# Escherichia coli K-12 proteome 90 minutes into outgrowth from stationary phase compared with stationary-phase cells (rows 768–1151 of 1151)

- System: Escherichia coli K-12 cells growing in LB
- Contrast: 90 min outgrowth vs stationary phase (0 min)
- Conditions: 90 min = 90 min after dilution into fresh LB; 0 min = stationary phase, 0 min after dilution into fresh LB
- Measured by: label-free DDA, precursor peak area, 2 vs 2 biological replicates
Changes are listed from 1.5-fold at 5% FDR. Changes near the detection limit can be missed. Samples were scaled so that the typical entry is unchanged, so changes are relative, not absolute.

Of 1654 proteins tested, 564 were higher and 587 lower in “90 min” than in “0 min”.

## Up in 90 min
hsdM [P08957]: 2.6-fold, 2/2 agree; topA [P06612]: 2.6-fold, 2/2 agree; mgtA [P0ABB8]: 2.6-fold, 2/2 agree; yceM [P75931]: 2.6-fold, 2/2 agree; gsk [P0AEW6]: 2.6-fold, 2/2 agree; obgE [P42641]: 2.6-fold, 2/2 agree; znuA [P39172]: 2.6-fold, 2/2 agree; queF [Q46920]: 2.5-fold, 2/2 agree; murF [P11880]: 2.5-fold, 2/2 agree.
lpxC [P0A725]: 2.5-fold, 2/2 agree; murI [P22634]: 2.5-fold, 2/2 agree; ptsG [P69786]: 2.5-fold, 2/2 agree; trxB [P0A9P4]: 2.5-fold, 2/2 agree; secB [P0AG86]: 2.5-fold, 2/2 agree; atpF [P0ABA0]: 2.5-fold, 2/2 agree; ybhC [P46130]: 2.5-fold, 2/2 agree; ispA [P22939]: 2.5-fold, 2/2 agree; greA [P0A6W5]: 2.5-fold, 2/2 agree.
mlaA [P76506]: 2.5-fold, 2/2 agree; sppA [P08395]: 2.5-fold, 2/2 agree; glmU [P0ACC7]: 2.5-fold, 2/2 agree; dut [P06968]: 2.4-fold, 2/2 agree; mnmA [P25745]: 2.4-fold, 2/2 agree; rplU [P0AG48]: 2.4-fold, 2/2 agree; rne [P21513]: 2.4-fold, 2/2 agree; rlpA [P10100]: 2.4-fold, 2/2 agree; tamA [P0ADE4]: 2.4-fold, 2/2 agree.
waaF [P37692]: 2.4-fold, 2/2 agree; hemG [P0ACB4]: 2.4-fold, 2/2 agree; metK [P0A817]: 2.4-fold, 2/2 agree; ftsH [P0AAI3]: 2.4-fold, 2/2 agree; tufA [P0CE47]: 2.4-fold, 2/2 agree; tsf [P0A6P1]: 2.4-fold, 2/2 agree; infB [P0A705]: 2.4-fold, 2/2 agree; yciA [P0A8Z0]: 2.4-fold, 2/2 agree; murD [P14900]: 2.4-fold, 2/2 agree.
aceF [P06959]: 2.4-fold, 2/2 agree; rplS [P0A7K6]: 2.4-fold, 2/2 agree; ubiG [P17993]: 2.3-fold, 2/2 agree; acrB [P31224]: 2.3-fold, 2/2 agree; lptD [P31554]: 2.3-fold, 2/2 agree; qorB [P39315]: 2.3-fold, 2/2 agree; metG [P00959]: 2.3-fold, 2/2 agree; fdhE [P13024]: 2.3-fold, 2/2 agree; truD [Q57261]: 2.3-fold, 2/2 agree.
menC [P29208]: 2.3-fold, 2/2 agree; rcsF [P69411]: 2.3-fold, 2/2 agree; murA [P0A749]: 2.3-fold, 2/2 agree; dsbG [P77202]: 2.3-fold, 2/2 agree; clpX [P0A6H1]: 2.3-fold, 2/2 agree; lolE [P75958]: 2.3-fold, 2/2 agree; bamB [P77774]: 2.3-fold, 2/2 agree; rodZ [P27434]: 2.3-fold, 2/2 agree; msbA [P60752]: 2.3-fold, 2/2 agree.
bamD [P0AC02]: 2.3-fold, 2/2 agree; lptG [P0ADC6]: 2.2-fold, 2/2 agree; ftsZ [P0A9A6]: 2.2-fold, 2/2 agree; yceD [P0AB28]: 2.2-fold, 2/2 agree; secY [P0AGA2]: 2.2-fold, 2/2 agree; galU [P0AEP3]: 2.2-fold, 2/2 agree; rdgB [P52061]: 2.2-fold, 2/2 agree; engB [P0A6P7]: 2.2-fold, 2/2 agree; rfbA [P37744]: 2.2-fold, 2/2 agree.
ung [P12295]: 2.2-fold, 2/2 agree; nfuA [P63020]: 2.2-fold, 2/2 agree; tcyP [P77529]: 2.2-fold, 2/2 agree; tsaB [P76256]: 2.2-fold, 2/2 agree; ygfB [P0A8C4]: 2.2-fold, 2/2 agree; kdsB [P04951]: 2.1-fold, 2/2 agree; rna [P21338]: 2.1-fold, 2/2 agree; atpG [P0ABA6]: 2.1-fold, 2/2 agree; rpoA [P0A7Z4]: 2.1-fold, 2/2 agree.
tamB [P39321]: 2.1-fold, 2/2 agree; rstA [P52108]: 2.1-fold, 2/2 agree; fruA [P20966]: 2.1-fold, 2/2 agree; ynfB [P76170]: 2.1-fold, 2/2 agree; hupA [P0ACF0]: 2.1-fold, 2/2 agree; ackA [P0A6A3]: 2.1-fold, 2/2 agree; rpsC [P0A7V3]: 2.1-fold, 2/2 agree; glnB [P0A9Z1]: 2.1-fold, 2/2 agree; ppiC [P0A9L5]: 2.1-fold, 2/2 agree.
waaG [P25740]: 2-fold, 2/2 agree; flgE [P75937]: 2-fold, 2/2 agree; upp [P0A8F0]: 2-fold, 2/2 agree; proS [P16659]: 2-fold, 2/2 agree; yheS [P63389]: 2-fold, 2/2 agree; yehZ [P33362]: 2-fold, 2/2 agree; moeA [P12281]: 2-fold, 2/2 agree; lpxD [P21645]: 2-fold, 2/2 agree; surE [P0A840]: 2-fold, 2/2 agree.
adk [P69441]: 2-fold, 2/2 agree; nagE [P09323]: 2-fold, 2/2 agree; ompA [P0A910]: 2-fold, 2/2 agree; lpxB [P10441]: 2-fold, 2/2 agree; dacA [P0AEB2]: 2-fold, 2/2 agree; metQ [P28635]: 2-fold, 2/2 agree; apaH [P05637]: 2-fold, 2/2 agree; ligA [P15042]: 2-fold, 2/2 agree; ptrA [P05458]: 1.9-fold, 2/2 agree.
mukB [P22523]: 1.9-fold, 2/2 agree; frmA [P25437]: 1.9-fold, 2/2 agree; cysE [P0A9D4]: 1.9-fold, 2/2 agree; nlpD [P0ADA3]: 1.9-fold, 2/2 agree; eda [P0A955]: 1.9-fold, 2/2 agree; asnA [P00963]: 1.9-fold, 2/2 agree; metH [P13009]: 1.9-fold, 2/2 agree; ycbZ [P75867]: 1.9-fold, 2/2 agree; rpoB [P0A8V2]: 1.9-fold, 2/2 agree.
hslO [P0A6Y5]: 1.9-fold, 2/2 agree; pheS [P08312]: 1.9-fold, 2/2 agree; hflK [P0ABC7]: 1.9-fold, 2/2 agree; alaA [P0A959]: 1.9-fold, 2/2 agree; hxpB [P77247]: 1.9-fold, 2/2 agree; mutS [P23909]: 1.9-fold, 2/2 agree; pta [P0A9M8]: 1.9-fold, 2/2 agree; ispG [P62620]: 1.8-fold, 2/2 agree; nuoA [P0AFC3]: 1.8-fold, 2/2 agree.
mlaF [P63386]: 1.8-fold, 2/2 agree; aroE [P15770]: 1.8-fold, 2/2 agree; bamA [P0A940]: 1.8-fold, 2/2 agree; ribD [P25539]: 1.8-fold, 2/2 agree; galF [P0AAB6]: 1.8-fold, 2/2 agree; entE [P10378]: 1.8-fold, 2/2 agree; yibN [P0AG27]: 1.8-fold, 2/2 agree; dnaN [P0A988]: 1.8-fold, 2/2 agree; rpsQ [P0AG63]: 1.8-fold, 2/2 agree.
ydgH [P76177]: 1.8-fold, 2/2 agree; prfA [P0A7I0]: 1.8-fold, 2/2 agree; pmbA [P0AFK0]: 1.8-fold, 2/2 agree; corC [P0AE78]: 1.8-fold, 2/2 agree; ispH [P62623]: 1.8-fold, 2/2 agree; zapG [P0ADW3]: 1.8-fold, 2/2 agree; nfsB [P38489]: 1.8-fold, 2/2 agree; msrC [P76270]: 1.8-fold, 2/2 agree; rpsR [P0A7T7]: 1.8-fold, 2/2 agree.
yhgF [P46837]: 1.8-fold, 2/2 agree; purR [P0ACP7]: 1.8-fold, 2/2 agree; wzzE [P0AG00]: 1.8-fold, 2/2 agree; tsaE [P0AF67]: 1.8-fold, 2/2 agree; trmA [P23003]: 1.7-fold, 2/2 agree; bamC [P0A903]: 1.7-fold, 2/2 agree; tyrR [P07604]: 1.7-fold, 2/2 agree; fkpA [P45523]: 1.7-fold, 2/2 agree; valS [P07118]: 1.7-fold, 2/2 agree.
argS [P11875]: 1.7-fold, 2/2 agree; fabA [P0A6Q3]: 1.7-fold, 2/2 agree; aspS [P21889]: 1.7-fold, 2/2 agree; rpoD [P00579]: 1.7-fold, 2/2 agree; alaS [P00957]: 1.7-fold, 2/2 agree; grxC [P0AC62]: 1.7-fold, 2/2 agree; pykF [P0AD61]: 1.7-fold, 2/2 agree; thyA [P0A884]: 1.7-fold, 2/2 agree; mrp [P0AF08]: 1.7-fold, 2/2 agree.
gapA [P0A9B2]: 1.7-fold, 2/2 agree; maeA [P26616]: 1.7-fold, 2/2 agree; ridA [P0AF93]: 1.7-fold, 2/2 agree; rpoC [P0A8T7]: 1.7-fold, 2/2 agree; fabD [P0AAI9]: 1.7-fold, 2/2 agree; hisS [P60906]: 1.7-fold, 2/2 agree; tmaR [P0A8M6]: 1.7-fold, 2/2 agree; ompT [P09169]: 1.7-fold, 2/2 agree; lpp [P69776]: 1.7-fold, 2/2 agree.
atpA [P0ABB0]: 1.7-fold, 2/2 agree; asnS [P0A8M0]: 1.7-fold, 2/2 agree; ybeZ [P0A9K3]: 1.6-fold, 2/2 agree; yajG [P0ADA5]: 1.6-fold, 2/2 agree; fklB [P0A9L3]: 1.6-fold, 2/2 agree; leuS [P07813]: 1.6-fold, 2/2 agree; cysS [P21888]: 1.6-fold, 2/2 agree; purC [P0A7D7]: 1.6-fold, 2/2 agree; rcsB [P0DMC7]: 1.6-fold, 2/2 agree.
yaaA [P0A8I3]: 1.6-fold, 2/2 agree; rhlB [P0A8J8]: 1.6-fold, 2/2 agree; fur [P0A9A9]: 1.6-fold, 2/2 agree; proB [P0A7B5]: 1.6-fold, 2/2 agree; ugpB [P0AG80]: 1.6-fold, 2/2 agree; dsbA [P0AEG4]: 1.5-fold, 2/2 agree; hemC [P06983]: 1.5-fold, 2/2 agree; glmM [P31120]: 1.5-fold, 2/2 agree; tldD [P0AGG8]: 1.5-fold, 2/2 agree.
hldE [P76658]: 1.5-fold, 2/2 agree; pstS [P0AG82]: 1.5-fold, 2/2 agree.

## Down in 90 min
pepD [P15288]: 2.8-fold, 2/2 agree; sbp [P0AG78]: 2.7-fold, 2/2 agree; ydfG [P39831]: 2.7-fold, 2/2 agree; gpr [Q46851]: 2.7-fold, 2/2 agree; sufA [P77667]: 2.7-fold, 2/2 agree; clpA [P0ABH9]: 2.7-fold, 2/2 agree; ansB [P00805]: 2.7-fold, 2/2 agree; dkgA [Q46857]: 2.7-fold, 2/2 agree; clpB [P63284]: 2.7-fold, 2/2 agree; rbsD [P04982]: 2.7-fold, 2/2 agree; pepB [P37095]: 2.7-fold, 2/2 agree; lhgD [P37339]: 2.7-fold, 2/2 agree.
sra [P68191]: 2.7-fold, 2/2 agree; ompR [P0AA16]: 2.7-fold, 2/2 agree; fumC [P05042]: 2.7-fold, 2/2 agree; dld [P06149]: 2.7-fold, 2/2 agree; icd [P08200]: 2.7-fold, 2/2 agree; yqjD [P64581]: 2.6-fold, 2/2 agree; yebF [P33219]: 2.6-fold, 2/2 agree; frdA [P00363]: 2.6-fold, 2/2 agree; prpC [P31660]: 2.6-fold, 2/2 agree; ydeN [P77318]: 2.6-fold, 2/2 agree; elaB [P0AEH5]: 2.6-fold, 2/2 agree; add [P22333]: 2.6-fold, 2/2 agree.
dcp [P24171]: 2.6-fold, 2/2 agree; cstA [P15078]: 2.6-fold, 2/2 agree; acnA [P25516]: 2.6-fold, 2/2 agree; yciE [P21363]: 2.6-fold, 2/2 agree; cheZ [P0A9H9]: 2.6-fold, 2/2 agree; acnB [P36683]: 2.6-fold, 2/2 agree; dps [P0ABT2]: 2.6-fold, 2/2 agree; ldhA [P52643]: 2.6-fold, 2/2 agree; sodC [P0AGD1]: 2.6-fold, 2/2 agree; ppnN [P0ADR8]: 2.5-fold, 2/2 agree; cheB [P07330]: 2.5-fold, 2/2 agree; gdhA [P00370]: 2.5-fold, 2/2 agree.
cydC [P23886]: 2.5-fold, 2/2 agree; blc [P0A901]: 2.5-fold, 2/2 agree; gstA [P0A9D2]: 2.5-fold, 2/2 agree; fumA [P0AC33]: 2.5-fold, 2/2 agree; ssb [P0AGE0]: 2.4-fold, 2/2 agree; uxaC [P0A8G3]: 2.4-fold, 2/2 agree; grxB [P0AC59]: 2.4-fold, 2/2 agree; artP [P0AAF6]: 2.4-fold, 2/2 agree; nanA [P0A6L4]: 2.4-fold, 2/2 agree; mug [P0A9H1]: 2.4-fold, 2/2 agree; yebE [P33218]: 2.4-fold, 2/2 agree; fliC [P04949]: 2.4-fold, 2/2 agree.
yfcH [P77775]: 2.4-fold, 2/2 agree; pspA [P0AFM6]: 2.4-fold, 2/2 agree; dcrB [P0AEE1]: 2.3-fold, 2/2 agree; alsB [P39265]: 2.3-fold, 2/2 agree; fbaB [P0A991]: 2.3-fold, 2/2 agree; guaC [P60560]: 2.3-fold, 2/2 agree; mdaB [P0AEY5]: 2.3-fold, 2/2 agree; hfq [P0A6X3]: 2.3-fold, 2/2 agree; bepA [P66948]: 2.3-fold, 2/2 agree; psd [P0A8K1]: 2.3-fold, 2/2 agree; deoC [P0A6L0]: 2.3-fold, 2/2 agree; pntA [P07001]: 2.3-fold, 2/2 agree.
cysQ [P22255]: 2.3-fold, 2/2 agree; cysH [P17854]: 2.3-fold, 2/2 agree; garR [P0ABQ2]: 2.3-fold, 2/2 agree; yegP [P76402]: 2.3-fold, 2/2 agree; nagZ [P75949]: 2.3-fold, 2/2 agree; gatY [P0C8J6]: 2.3-fold, 2/2 agree; oxyR [P0ACQ4]: 2.3-fold, 2/2 agree; ggt [P18956]: 2.3-fold, 2/2 agree; astA [P0AE37]: 2.2-fold, 2/2 agree; serA [P0A9T0]: 2.2-fold, 2/2 agree; gadA [P69908]: 2.2-fold, 2/2 agree; crp [P0ACJ8]: 2.2-fold, 2/2 agree.
adhP [P39451]: 2.2-fold, 2/2 agree; uvrB [P0A8F8]: 2.2-fold, 2/2 agree; narL [P0AF28]: 2.2-fold, 2/2 agree; ytfQ [P39325]: 2.2-fold, 2/2 agree; mltB [P41052]: 2.2-fold, 2/2 agree; glgB [P07762]: 2.2-fold, 2/2 agree; sucC [P0A836]: 2.2-fold, 2/2 agree; dhaM [P37349]: 2.2-fold, 2/2 agree; mppA [P77348]: 2.2-fold, 2/2 agree; ybhB [P12994]: 2.2-fold, 2/2 agree; csrA [P69913]: 2.2-fold, 2/2 agree; ybjP [P75818]: 2.2-fold, 2/2 agree.
nrdR [P0A8D0]: 2.2-fold, 2/2 agree; yjgR [P39342]: 2.2-fold, 2/2 agree; uxaB [P0A6L7]: 2.1-fold, 2/2 agree; uxuB [P39160]: 2.1-fold, 2/2 agree; yahK [P75691]: 2.1-fold, 2/2 agree; yeaO [P76243]: 2.1-fold, 2/2 agree; ybhG [P75777]: 2.1-fold, 2/2 agree; hyaB [P0ACD8]: 2.1-fold, 2/2 agree; dppD [P0AAG0]: 2.1-fold, 2/2 agree; potF [P31133]: 2.1-fold, 2/2 agree; pdxH [P0AFI7]: 2.1-fold, 2/2 agree; ubiF [P75728]: 2.1-fold, 2/2 agree.
luxS [P45578]: 2.1-fold, 2/2 agree; tktB [P33570]: 2.1-fold, 2/2 agree; aphA [P0AE22]: 2.1-fold, 2/2 agree; wrbA [P0A8G6]: 2-fold, 2/2 agree; surA [P0ABZ6]: 2-fold, 2/2 agree; astD [P76217]: 2-fold, 2/2 agree; malP [P00490]: 2-fold, 2/2 agree; hinT [P0ACE7]: 2-fold, 2/2 agree; degQ [P39099]: 2-fold, 2/2 agree; katE [P21179]: 2-fold, 2/2 agree; talB [P0A870]: 2-fold, 2/2 agree; ltaE [P75823]: 2-fold, 2/2 agree.
sodA [P00448]: 2-fold, 2/2 agree; nuoE [P0AFD1]: 2-fold, 2/2 agree; nlpE [P40710]: 2-fold, 2/2 agree; mdtE [P37636]: 2-fold, 2/2 agree; phoP [P23836]: 2-fold, 2/2 agree; aspC [P00509]: 2-fold, 2/2 agree; yjbR [P0AF50]: 2-fold, 2/2 agree; dsdA [P00926]: 2-fold, 2/2 agree; sucB [P0AFG6]: 1.9-fold, 2/2 agree; yceI [P0A8X2]: 1.9-fold, 2/2 agree; ykgG [P77433]: 1.9-fold, 2/2 agree; treA [P13482]: 1.9-fold, 2/2 agree.
lpdA [P0A9P0]: 1.9-fold, 2/2 agree; artI [P30859]: 1.9-fold, 2/2 agree; eno [P0A6P9]: 1.9-fold, 2/2 agree; ydgA [P77804]: 1.9-fold, 2/2 agree; trpA [P0A877]: 1.9-fold, 2/2 agree; hxpA [P77625]: 1.9-fold, 2/2 agree; gmhA [P63224]: 1.9-fold, 2/2 agree; erfK [P39176]: 1.9-fold, 2/2 agree; pxpC [P75745]: 1.9-fold, 2/2 agree; gloC [P75849]: 1.9-fold, 2/2 agree; cysB [P0A9F3]: 1.9-fold, 2/2 agree; sdhB [P07014]: 1.9-fold, 2/2 agree.
ydgJ [P77376]: 1.9-fold, 2/2 agree; rob [P0ACI0]: 1.9-fold, 2/2 agree; ytfB [P39310]: 1.9-fold, 2/2 agree; yjdN [P16681]: 1.9-fold, 2/2 agree; mdh [P61889]: 1.8-fold, 2/2 agree; hupB [P0ACF4]: 1.8-fold, 2/2 agree; amn [P0AE12]: 1.8-fold, 2/2 agree; hisD [P06988]: 1.8-fold, 2/2 agree; tsr [P02942]: 1.8-fold, 2/2 agree; darP [P0A8X0]: 1.8-fold, 2/2 agree; deoD [P0ABP8]: 1.8-fold, 2/2 agree; ppc [P00864]: 1.8-fold, 2/2 agree.
pfkB [P06999]: 1.8-fold, 2/2 agree; pssA [P23830]: 1.8-fold, 2/2 agree; osmY [P0AFH8]: 1.8-fold, 2/2 agree; prlC [P27298]: 1.8-fold, 2/2 agree; map [P0AE18]: 1.8-fold, 2/2 agree; fadE [Q47146]: 1.8-fold, 2/2 agree; maa [P77791]: 1.8-fold, 2/2 agree; yfcE [P67095]: 1.8-fold, 2/2 agree; cra [P0ACP1]: 1.8-fold, 2/2 agree; cnoX [P77395]: 1.7-fold, 2/2 agree; rraA [P0A8R0]: 1.7-fold, 2/2 agree; copA [Q59385]: 1.7-fold, 2/2 agree.
malM [P03841]: 1.7-fold, 2/2 agree; ynhG [P76193]: 1.7-fold, 2/2 agree; ykgE [P77252]: 1.7-fold, 2/2 agree; grcA [P68066]: 1.7-fold, 2/2 agree; pdxB [P05459]: 1.7-fold, 2/2 agree; tesA [P0ADA1]: 1.7-fold, 2/2 agree; yhiI [P37626]: 1.7-fold, 2/2 agree; ghrB [P37666]: 1.7-fold, 2/2 agree; ahpC [P0AE08]: 1.7-fold, 2/2 agree; yfeY [P76537]: 1.7-fold, 2/2 agree; ptsH [P0AA04]: 1.7-fold, 2/2 agree; infC [P0A707]: 1.7-fold, 2/2 agree.
btuE [P06610]: 1.6-fold, 2/2 agree; grpE [P09372]: 1.6-fold, 2/2 agree; pepN [P04825]: 1.6-fold, 2/2 agree; mpl [P37773]: 1.6-fold, 2/2 agree; hisJ [P0AEU0]: 1.6-fold, 2/2 agree; lipA [P60716]: 1.6-fold, 2/2 agree; galE [P09147]: 1.6-fold, 2/2 agree; lysS [P0A8N3]: 1.6-fold, 2/2 agree; nuoG [P33602]: 1.6-fold, 2/2 agree; yeeZ [P0AD12]: 1.6-fold, 2/2 agree; minD [P0AEZ3]: 1.6-fold, 2/2 agree; gutQ [P17115]: 1.6-fold, 2/2 agree.
dnaK [P0A6Y8]: 1.6-fold, 2/2 agree; tehB [P25397]: 1.6-fold, 2/2 agree; argG [P0A6E4]: 1.6-fold, 2/2 agree; ecnB [P0ADB7]: 1.6-fold, 2/2 agree; msrA [P0A744]: 1.6-fold, 2/2 agree; aroG [P0AB91]: 1.6-fold, 2/2 agree; pgk [P0A799]: 1.6-fold, 2/2 agree; degP [P0C0V0]: 1.6-fold, 2/2 agree; polA [P00582]: 1.6-fold, 2/2 agree; dapD [P0A9D8]: 1.5-fold, 2/2 agree; kbp [P0ADE6]: 1.5-fold, 2/2 agree; lon [P0A9M0]: 1.5-fold, 2/2 agree.
ygiM [P0ADT8]: 1.5-fold, 2/2 agree; secA [P10408]: 1.5-fold, 2/2 agree; yfcZ [P0AD33]: 1.5-fold, 2/2 agree; groEL [P0A6F5]: 1.5-fold, 2/2 agree; galM [P0A9C3]: 1.5-fold, 2/2 agree; pepT [P29745]: 1.5-fold, 2/2 agree; yghA [P0AG84]: 1.5-fold, 2/2 agree; manX [P69797]: 1.5-fold, 2/2 agree; rsmC [P39406]: 1.5-fold, 2/2 agree; clpP [P0A6G7]: 1.5-fold, 2/2 agree.